## PE 20:4_22:0

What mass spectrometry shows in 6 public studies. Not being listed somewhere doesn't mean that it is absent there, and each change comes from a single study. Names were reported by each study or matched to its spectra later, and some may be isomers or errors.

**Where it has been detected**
- Abram cells (Canis lupus familiaris)  1 study
- Bliley cells (Canis lupus familiaris)  1 study
- C2 cells (Canis lupus familiaris)  1 study
- CML10C2 cells (Canis lupus familiaris)  1 study
- CML6M cells (Canis lupus familiaris)  1 study
- CMT12 cells (Canis lupus familiaris)  1 study
- CMT27 cells (Canis lupus familiaris)  1 study
- CTAC cells (Canis lupus familiaris)  1 study
- D17 cells (Canis lupus familiaris)  1 study
- DH82 cells (Canis lupus familiaris)  1 study
- Den-HSA cells (Canis lupus familiaris)  1 study
- HMPOS cells (Canis lupus familiaris)  1 study
- McKinley cells (Canis lupus familiaris)  1 study
- Moresco cells (Canis lupus familiaris)  1 study
- OS24 cells (Canis lupus familiaris)  1 study
- OSA8 cells (Canis lupus familiaris)  1 study
- PARKS cells (Canis lupus familiaris)  1 study
- SB cells (Canis lupus familiaris)  1 study
- STSA-1 cells (Canis lupus familiaris)  1 study
- Tyler1 cells (Canis lupus familiaris)  1 study
- Tyler2 cells (Canis lupus familiaris)  1 study
- MIA PaCa-2 cells (Homo sapiens)  1 study
- Hep3B cells (Homo sapiens)  1 study
- liver (Mus musculus)  1 study
- liver tumor (Mus musculus)  1 study
- kidney (Rattus norvegicus)  1 study
- lung (Rattus norvegicus)  1 study

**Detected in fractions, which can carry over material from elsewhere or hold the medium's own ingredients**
- skeletal muscle, mitochondria (Mus musculus)  1 study